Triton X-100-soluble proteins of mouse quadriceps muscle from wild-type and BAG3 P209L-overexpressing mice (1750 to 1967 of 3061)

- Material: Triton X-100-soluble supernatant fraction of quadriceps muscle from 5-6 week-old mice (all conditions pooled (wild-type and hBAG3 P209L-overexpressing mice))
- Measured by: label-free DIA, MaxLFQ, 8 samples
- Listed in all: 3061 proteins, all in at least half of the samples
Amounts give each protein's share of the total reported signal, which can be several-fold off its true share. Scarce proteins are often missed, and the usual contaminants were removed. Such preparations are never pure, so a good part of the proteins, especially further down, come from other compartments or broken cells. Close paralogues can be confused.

1750. Ace [P09470] | 57 ppm, annotated in: cell membrane and cytoplasm
1751. Zmpste24 [Q80W54] | 57 ppm, annotated in: endoplasmic reticulum and nucleus
1752. Pnpo [Q91XF0] | 57 ppm
1753. Tmx3 [Q8BXZ1] | 57 ppm, annotated in: endoplasmic reticulum
1754. Esyt2 [Q3TZZ7] | 56 ppm, annotated in: cell membrane and endoplasmic reticulum
1755. Spast [Q9QYY8] | 56 ppm, annotated in: membrane and endoplasmic reticulum
1756. Echdc1 [Q9D9V3] | 56 ppm, annotated in: cytoplasm and cytosol
1757. Actl6a [Q9Z2N8] | 56 ppm, annotated in: nucleus
1758. Ipo7 [Q9EPL8] | 56 ppm, annotated in: cytoplasm and nucleus
1759. Sorbs2 [Q3UTJ2] | 56 ppm, annotated in: cytoplasm and perinuclear region
1760. Myl9 [Q9CQ19] | 56 ppm, annotated in: cytoplasm and cytoskeleton
1761. Lpp [Q8BFW7] | 56 ppm, annotated in: nucleus and cytoplasm
1762. Urod [P70697] | 56 ppm, annotated in: cytoplasm and cytosol
1763. Chp1 [P61022] | 56 ppm, annotated in: nucleus and cytoplasm
1764. Pigu [Q8K358] | 56 ppm, annotated in: endoplasmic reticulum
1765. Apoh [Q01339] | 56 ppm, annotated in: secreted
1766. Tmed1 [Q3V009] | 56 ppm, annotated in: cell membrane and endoplasmic reticulum
1767. Vbp1 [P61759] | 56 ppm, annotated in: cytoplasm and nucleus
1768. Prrc1 [Q3UPH1] | 55 ppm, annotated in: Golgi and cytoplasm
1769. Pcolce [Q61398] | 55 ppm, annotated in: secreted
1770. Ufsp2 [Q99K23] | 55 ppm, annotated in: endoplasmic reticulum and cytoplasm
1771. Timm21 [Q8CCM6] | 55 ppm, annotated in: mitochondrion
1772. Ado [Q6PDY2] | 55 ppm
1773. Ago2 [Q8CJG0] | 55 ppm, annotated in: cytoplasm and p-body
1774. Nceh1 [Q8BLF1] | 55 ppm, annotated in: cell membrane and microsome
1775. Scarb2 [O35114] | 55 ppm, annotated in: lysosome
1776. Uqcc2 [Q9CQY6] | 55 ppm, annotated in: mitochondrion
1777. Kpna6/Kpna1 [O35345] | 55 ppm, annotated in: cytoplasm
1778. Pgm2l1 [Q8CAA7] | 55 ppm, annotated in: cytoplasm and cytosol
1779. Emd [O08579] | 54 ppm, annotated in: nucleus
1780. Ubap2l [Q80X50] | 54 ppm, annotated in: nucleus and chromosome
1781. Popdc2 [Q9ES82] | 54 ppm, detected in 7 of 8, annotated in: membrane and cell membrane
1782. Abcd3 [P55096] | 54 ppm, detected in 7 of 8, annotated in: peroxisome
1783. Mrpl44 [Q9CY73] | 54 ppm, detected in 7 of 8, annotated in: mitochondrion
1784. Klc1 [O88447] | 54 ppm, annotated in: cell projection and growth cone
1785. Ap1m1 [P35585] | 54 ppm, annotated in: Golgi and cytoplasmic vesicle
1786. Vwa8 [Q8CC88] | 54 ppm, annotated in: mitochondrion
1787. Flot2 [Q60634] | 54 ppm, annotated in: cell membrane and membrane
1788. Prkca [P20444] | 54 ppm, annotated in: cytoplasm and cell membrane
1789. Pip4k2b [Q80XI4] | 54 ppm, annotated in: endoplasmic reticulum and cell membrane
1790. Ppt1 [O88531] | 54 ppm, annotated in: lysosome and secreted
1791. Jpt1 [P97825] | 54 ppm, annotated in: nucleus and cytoplasm
1792. Adk [P55264] | 54 ppm, annotated in: nucleus and cytoplasm
1793. Adi1 [Q99JT9] | 53 ppm, annotated in: cytoplasm and nucleus
1794. Bpnt1 [Q9Z0S1] | 53 ppm
1795. Upf1 [Q9EPU0] | 53 ppm, annotated in: cytoplasm and p-body
1796. Adck1 [Q9D0L4] | 53 ppm, annotated in: mitochondrion
1797. Pgam5 [Q8BX10] | 53 ppm, annotated in: mitochondrion
1798. Faf1 [P54731] | 53 ppm, annotated in: nucleus
1799. Ppp1r1a [Q9ERT9] | 53 ppm
1800. Prkacb [P68181] | 53 ppm, annotated in: cytoplasm and cell membrane
1801. Dnaja3 [Q99M87] | 53 ppm, annotated in: mitochondrion and cytoplasm
1802. Camk1 [Q91YS8] | 53 ppm, annotated in: cytoplasm and nucleus
1803. Mfn1 [Q811U4] | 53 ppm, annotated in: mitochondrion
1804. Srp54 [P14576] | 53 ppm, annotated in: nucleus and cytoplasm
1805. Sfpq [Q8VIJ6] | 53 ppm, annotated in: nucleus and cytoplasm
1806. Phykpl [Q8R1K4] | 53 ppm, annotated in: mitochondrion
1807. Atp6v1g1 [Q9CR51] | 53 ppm, annotated in: apical cell membrane
1808. Pde6d [O55057] | 53 ppm, annotated in: cytoplasm and cytosol
1809. Mrpl50 [Q8VDT9] | 53 ppm, annotated in: mitochondrion
1810. Bcap31 [Q61335] | 53 ppm, annotated in: endoplasmic reticulum
1811. Dync1i2 [O88487] | 53 ppm, annotated in: cytoplasm and cytoskeleton
1812. Nek9 [Q8K1R7] | 53 ppm, annotated in: cytoplasm and nucleus
1813. Cfd [P03953] | 53 ppm, annotated in: secreted
1814. Gnpda1 [O88958] | 53 ppm, annotated in: cytoplasm
1815. Dap3 [Q9ER88] | 52 ppm, annotated in: mitochondrion
1816. Elavl1 [P70372] | 52 ppm, annotated in: cytoplasm and nucleus
1817. Tbrg4 [Q91YM4] | 52 ppm, annotated in: mitochondrion
1818. Erlin2 [Q8BFZ9] | 52 ppm, annotated in: endoplasmic reticulum
1819. Mlip [Q5FW52] | 52 ppm, annotated in: nucleus and pml body
1820. Prob1 [A0A087WR45] | 52 ppm
1821. Mob2 [Q8VI63] | 52 ppm, detected in 7 of 8, annotated in: nucleus and cytoplasm
1822. Lgals3 [P16110] | 52 ppm, detected in 5 of 8, annotated in: cytoplasm and nucleus
1823. Uros [P51163] | 52 ppm, annotated in: cytoplasm and cytosol
1824. Hnrnpf [Q9Z2X1] | 52 ppm, annotated in: nucleus and nucleoplasm
1825. Hddc2 [Q3SXD3] | 52 ppm
1826. Mapk3 [Q63844] | 52 ppm, annotated in: cytoplasm and nucleus
1827. Cryz [P47199] | 52 ppm, annotated in: cytoplasm
1828. Gsk3a [Q2NL51] | 51 ppm
1829. Arfgap1 [Q9EPJ9] | 51 ppm, annotated in: cytoplasm and Golgi
1830. Sec13 [Q9D1M0] | 51 ppm, annotated in: cytoplasmic vesicle and copii-coated vesicle membrane
1831. Nub1 [P54729] | 51 ppm, annotated in: nucleus
1832. Ptcd3 [Q14C51] | 51 ppm, annotated in: mitochondrion
1833. Sra1 [Q80VJ2] | 51 ppm, annotated in: nucleus and cytoplasm
1834. Mcee [Q9D1I5] | 51 ppm, annotated in: mitochondrion
1835. Mtap [Q9CQ65] | 51 ppm, annotated in: cytoplasm and nucleus
1836. Gmps [Q3THK7] | 51 ppm, annotated in: cytoplasm and cytosol
1837. Mrc1 [Q61830] | 51 ppm, annotated in: endosome membrane and cell membrane
1838. Ttc1 [Q91Z38] | 51 ppm
1839. Pter [Q60866] | 51 ppm, annotated in: cytoplasm and cytosol
1840. Tpd52 [Q62393] | 51 ppm
1841. Pcyt2 [Q922E4] | 51 ppm
1842. Skic8 [Q9ERF3] | 51 ppm, annotated in: nucleus and cytoplasm
1843. Selenof [Q9ERR7] | 51 ppm, annotated in: endoplasmic reticulum
1844. Mrps21 [P58059] | 50 ppm, detected in 6 of 8, annotated in: mitochondrion
1845. Ubqln2 [Q9QZM0] | 50 ppm, annotated in: cytoplasm and nucleus
1846. Cspg4 [Q8VHY0] | 50 ppm, annotated in: cell membrane and apical cell membrane
1847. Dab2 [P98078] | 50 ppm, annotated in: cytoplasmic vesicle and clathrin-coated vesicle membrane
1848. Tmx1 [Q8VBT0] | 50 ppm, annotated in: endoplasmic reticulum and mitochondrion
1849. Lhpp [Q9D7I5] | 50 ppm, annotated in: cytoplasm and nucleus
1850. Gna11 [P21278] | 50 ppm, annotated in: cell membrane and cytoplasm
1851. Plin1 [Q8CGN5] | 50 ppm, detected in 7 of 8, annotated in: endoplasmic reticulum and lipid droplet
1852. Vps28 [Q9D1C8] | 50 ppm, annotated in: cell membrane and late endosome membrane
1853. Dazap1 [Q9JII5] | 50 ppm, annotated in: cytoplasm and nucleus
1854. Trmt112 [Q9DCG9] | 50 ppm, annotated in: nucleus and nucleoplasm
1855. Mlycd [Q99J39] | 50 ppm, annotated in: cytoplasm and mitochondrion
1856. Mtco1 [P00397] | 50 ppm, annotated in: mitochondrion
1857. Prkag3 [Q8BGM7] | 50 ppm
1858. Scpep1 [Q920A5] | 50 ppm, annotated in: secreted
1859. Snap23 [O09044] | 49 ppm, annotated in: cell membrane and synapse
1860. Acsl4 [Q9QUJ7] | 49 ppm, annotated in: mitochondrion and peroxisome
1861. Mettl21c [Q8BLU2] | 49 ppm, annotated in: nucleus and cytoplasm
1862. Rab5b [P61021] | 49 ppm, annotated in: cell membrane and early endosome membrane
1863. Dnajb11 [Q99KV1] | 49 ppm, annotated in: endoplasmic reticulum
1864. Rida [P52760] | 49 ppm, annotated in: cytoplasm and nucleus
1865. Rab11fip5 [Q8R361] | 49 ppm, annotated in: cytoplasm and recycling endosome membrane
1866. Asah1 [Q9WV54] | 49 ppm, annotated in: lysosome and secreted
1867. Mecp2 [Q9Z2D6] | 49 ppm, annotated in: nucleus
1868. Ppp3r1 [Q63810] | 49 ppm, annotated in: cytoplasm and cytosol
1869. Snu13 [Q9D0T1] | 49 ppm, annotated in: nucleus and nucleolus
1870. Manf [Q9CXI5] | 49 ppm, annotated in: secreted and endoplasmic reticulum
1871. Phgdh [Q61753] | 49 ppm
1872. Hbs1l [Q69ZS7] | 49 ppm, annotated in: cytoplasm
1873. Cttn [Q60598] | 49 ppm, annotated in: cytoplasm and cytoskeleton
1874. Cox7a2l [Q61387] | 49 ppm, detected in 5 of 8, annotated in: mitochondrion
1875. Tmed4 [Q8R1V4] | 49 ppm, annotated in: endoplasmic reticulum
1876. Pea15 [Q62048] | 49 ppm, annotated in: cytoplasm
1877. Coro7 [Q9D2V7] | 49 ppm, annotated in: Golgi and cytoplasmic vesicle
1878. Uqcc1 [Q9CWU6] | 49 ppm, annotated in: mitochondrion and cytoplasmic vesicle
1879. Rap2b/Rap2c [P61226] | 49 ppm, annotated in: recycling endosome membrane
1880. Stx8 [O88983] | 49 ppm, annotated in: membrane
1881. Edf1 [Q9JMG1] | 49 ppm, annotated in: cytoplasm and nucleus
1882. Usp4 [P35123] | 48 ppm, annotated in: cytoplasm and nucleus
1883. Itih3 [Q61704] | 48 ppm, annotated in: secreted
1884. Mgll [O35678] | 48 ppm, annotated in: cytoplasm and cytosol
1885. Sdf2 [Q9DCT5] | 48 ppm, annotated in: secreted
1886. Akt2 [Q60823] | 48 ppm, annotated in: cytoplasm and nucleus
1887. Gpaa1 [Q9WTK3] | 48 ppm, annotated in: endoplasmic reticulum
1888. Eif3g [Q9Z1D1] | 48 ppm, annotated in: cytoplasm and nucleus
1889. Apoc3 [P33622] | 48 ppm, annotated in: secreted
1890. Sfxn1 [Q99JR1] | 48 ppm, detected in 6 of 8, annotated in: mitochondrion
1891. Abcf1 [Q6P542] | 48 ppm, annotated in: cytoplasm and nucleus
1892. Stx7 [O70439] | 48 ppm, annotated in: early endosome membrane
1893. Syngr1 [O55100] | 48 ppm, annotated in: cytoplasmic vesicle and secretory vesicle
1894. Pgm3 [Q9CYR6] | 48 ppm
1895. Itih2 [Q61703] | 48 ppm, annotated in: secreted
1896. Brcc3 [P46737] | 48 ppm, annotated in: nucleus and cytoplasm
1897. Nes [Q6P5H2] | 48 ppm, detected in 6 of 8
1898. Mrpl11 [Q9CQF0] | 48 ppm, detected in 6 of 8, annotated in: mitochondrion
1899. Timm9 [Q9WV98] | 48 ppm, annotated in: mitochondrion
1900. Hnrnpc [Q9Z204] | 48 ppm, annotated in: nucleus
1901. Fubp1 [Q91WJ8] | 48 ppm, annotated in: nucleus
1902. Mrpl2 [Q9D773] | 48 ppm, detected in 5 of 8, annotated in: mitochondrion
1903. Popdc1 [Q9ES83] | 48 ppm, annotated in: lateral cell membrane and cell junction
1904. Cstb [Q62426] | 48 ppm, annotated in: cytoplasm
1905. Tacc2 [Q9JJG0] | 48 ppm, annotated in: cytoplasm and nucleus
1906. Actn1 [Q7TPR4] | 48 ppm, annotated in: cytoplasm and cytoskeleton
1907. Kyat1 [Q8BTY1] | 48 ppm, annotated in: cytoplasm and cytosol
1908. Dpp9 [Q8BVG4] | 48 ppm, annotated in: cytoplasm and cytosol
1909. Ipo4 [Q8VI75] | 47 ppm, annotated in: cytoplasm and nucleus
1910. Mettl7a1 [Q8C6B0] | 47 ppm
1911. Mtor [Q9JLN9] | 47 ppm, annotated in: lysosome and endoplasmic reticulum
1912. Ppp6r3 [Q922D4] | 47 ppm, annotated in: cytoplasm and nucleus
1913. Timm23 [Q9WTQ8] | 47 ppm, annotated in: mitochondrion
1914. Cul4a [Q3TCH7] | 47 ppm
1915. Prep [Q9QUR6] | 47 ppm, annotated in: cytoplasm
1916. Cyth1 [Q9QX11] | 47 ppm, annotated in: cell membrane and cytoplasm
1917. Sync [Q9EPM5] | 47 ppm, annotated in: cytoplasm and perinuclear region
1918. Hebp1 [Q9R257] | 47 ppm, detected in 6 of 8, annotated in: cytoplasm
1919. Fmo1 [P50285] | 47 ppm, annotated in: endoplasmic reticulum
1920. Prxl2a [Q9CYH2] | 47 ppm, annotated in: cytoplasm and secreted
1921. Sorbs3 [Q9R1Z8] | 47 ppm, annotated in: cell junction and focal adhesion
1922. Acsf3 [Q3URE1] | 47 ppm, annotated in: mitochondrion
1923. Lactb [Q9EP89] | 47 ppm, annotated in: mitochondrion
1924. Slc30a9 [Q5IRJ6] | 47 ppm, annotated in: mitochondrion and nucleus
1925. Pbdc1 [Q9D0B6] | 47 ppm
1926. Ubac1 [Q8VDI7] | 47 ppm, annotated in: cytoplasm
1927. Bag3P209L_GFP [BAG3P209L_GFP] | 47 ppm, detected in 4 of 8
1928. Eif2b2 [Q99LD9] | 47 ppm, annotated in: cytoplasm and cytosol
1929. Urm1 [Q9D2P4] | 47 ppm, annotated in: cytoplasm
1930. Tpp1 [O89023] | 47 ppm, annotated in: lysosome and melanosome
1931. Coro1a [O89053] | 46 ppm, annotated in: cytoplasm and cytoskeleton
1932. Tm9sf2 [P58021] | 46 ppm, annotated in: endosome membrane and Golgi
1933. Timm17b [Q9Z0V7] | 46 ppm, annotated in: mitochondrion
1934. Fubp3 [Q3TIX6] | 46 ppm
1935. Mcam [Q8R2Y2] | 46 ppm, annotated in: membrane
1936. Naa25 [Q8BWZ3] | 46 ppm, annotated in: cytoplasm
1937. Impa1 [O55023] | 46 ppm, annotated in: cytoplasm
1938. Huwe1 [Q7TMY8] | 46 ppm, annotated in: cytoplasm and nucleus
1939. Cbx3 [P23198] | 46 ppm, annotated in: nucleus
1940. Lamtor3 [O88653] | 46 ppm, annotated in: late endosome membrane
1941. Pigk [Q9CXY9] | 46 ppm, annotated in: endoplasmic reticulum
1942. Mrpl58 [Q8R035] | 46 ppm, detected in 6 of 8, annotated in: mitochondrion
1943. Adprs [Q8CG72] | 46 ppm, annotated in: nucleus and cytoplasm
1944. Dcaf8 [Q8N7N5] | 46 ppm, annotated in: nucleus and cytoplasm
1945. Pon2 [Q62086] | 46 ppm, annotated in: membrane
1946. Dctn4 [Q8CBY8] | 46 ppm, annotated in: cytoplasm and cytoskeleton
1947. G3bp2 [P97379] | 46 ppm, annotated in: cytoplasm and stress granule
1948. Prps1l1 [Q8C5R8] | 46 ppm
1949. Xdh [Q00519] | 46 ppm, annotated in: cytoplasm and peroxisome
1950. Pex19 [Q8VCI5] | 45 ppm, annotated in: cytoplasm and peroxisome
1951. Ssb [P32067] | 45 ppm, detected in 7 of 8, annotated in: nucleus
1952. Fam114a2 [Q8VE88] | 45 ppm
1953. Rbm39 [Q8VH51] | 45 ppm, annotated in: nucleus
1954. Lars2 [Q8VDC0] | 45 ppm, annotated in: mitochondrion
1955. Dpp7 [Q9ET22] | 45 ppm, annotated in: lysosome and cytoplasmic vesicle
1956. Rhog [P84096] | 45 ppm, annotated in: cell membrane
1957. Tmod1 [P49813] | 45 ppm, annotated in: cytoplasm and cytoskeleton
1958. Sec23ip [Q6NZC7] | 45 ppm, annotated in: cytoplasmic vesicle and copii-coated vesicle membrane
1959. Ubqln4 [Q99NB8] | 45 ppm, annotated in: nucleus and cytoplasm
1960. Septin9 [Q80UG5] | 45 ppm, annotated in: cytoplasm and cytoskeleton
1961. Rabggtb [P53612] | 45 ppm
1962. Fadd [Q61160] | 45 ppm, annotated in: cytoplasm
1963. Lamp2 [P17047] | 45 ppm, annotated in: lysosome and endosome membrane
1964. Neu2 [Q9JMH3] | 45 ppm, annotated in: cytoplasm and cytosol
1965. Dcun1d2 [Q8BZJ7] | 44 ppm, annotated in: cytoplasm and nucleus
1966. Sephs1 [Q8BH69] | 44 ppm, annotated in: cell membrane and nucleus
1967. Clasp2 [Q8BRT1] | 44 ppm, annotated in: cytoplasm and cytoskeleton